Title: Lrrc7 – Leucine-rich repeat-containing protein 7, Rattus norvegicus [P70587]

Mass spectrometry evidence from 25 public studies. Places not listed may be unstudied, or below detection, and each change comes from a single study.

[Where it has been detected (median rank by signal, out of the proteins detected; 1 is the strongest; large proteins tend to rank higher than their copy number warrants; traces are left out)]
spleen	rank 440 of 2600 (1 study)
lateral septum	rank 640 of 3800 (1 study)
hippocampus	rank 720 of 4400 (9 studies, middle half 700 to 950)
nucleus accumbens	rank 860 of 5900 (2 studies, 320 to 1400)
lung	rank 630 of 2700 (1 study)
medial prefrontal cortex	rank 850 of 4500 (1 study)
medial amygdala	rank 1100 of 4500 (1 study)
frontal cortex	rank 1300 of 5800 (2 studies, 510 to 2000)
neocortex	rank 1100 of 3300 (1 study)
cerebral cortex	rank 1400 of 3900 (1 study)
kidney	rank 2000 of 5400 (2 studies, 480 to 3500)
brain	rank 1600 of 3300 (5 studies, 190 to 2600)
cortical neurons	rank 3000 of 4700 (1 study)

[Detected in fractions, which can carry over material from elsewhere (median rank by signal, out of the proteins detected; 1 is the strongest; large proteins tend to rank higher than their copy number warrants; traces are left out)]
frontal cortex, synaptosomes	rank 330 of 6700 (1 study)
forebrain, postsynaptic density lattice	rank 90 of 360 (1 study)
hippocampus, synaptoneurosomes	rank 520 of 3800 (1 study)
prefrontal cortex, synaptosomes	rank 420 of 1800 (1 study)
striatum, membranes	rank 680 of 2400 (1 study)

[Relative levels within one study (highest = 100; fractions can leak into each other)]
brain 100, kidney 38, liver 27, spleen 26, down to lung 18

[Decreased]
MCAO with 14 days reperfusion vs sham — right cerebral cortex of adult rats — 1.6-fold (n=4)

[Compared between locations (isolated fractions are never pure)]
kidney vs lung — Rattus norvegicus — 2.1-fold higher (n=8, technical repeats)
liver vs brain — Rattus norvegicus — 4-fold lower (n=8, technical repeats)